Scaffold attachment factor B2 (SAFB2) in Bos taurus

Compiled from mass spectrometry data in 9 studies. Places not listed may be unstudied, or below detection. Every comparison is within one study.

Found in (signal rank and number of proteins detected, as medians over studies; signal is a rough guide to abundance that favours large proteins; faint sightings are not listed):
- testis  rank 900 of 4400 (1 study)
- cumulus cells  rank 650 of 2100 (1 study)
- anterior pituitary  rank 1300 of 3800 (1 study)
- granulosa cells  rank 1600 of 4100 (1 study)
- MDBK cells  rank 1500 of 3100 (1 study)
- MDBK cells (Bos taurus with Caprine alphaherpesvirus 1)  rank 1500 of 3100 (1 study)
- arcuate nucleus  rank 2200 of 4300 (1 study)
- rumen epithelium  rank 1900 of 3000 (1 study)
- myoblasts  rank 2400 of 4800 (1 study)

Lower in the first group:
- primary bovine myoblast lines derived from skeletal muscle and expanded in culture | conventional differentiation medium vs undifferentiated myoblasts in myoblast medium | 1.5x (n=2)

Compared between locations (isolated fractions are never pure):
- Bos taurus decellularized extracellular matrix | endometrium vs oviduct | 1.9x higher (n=10)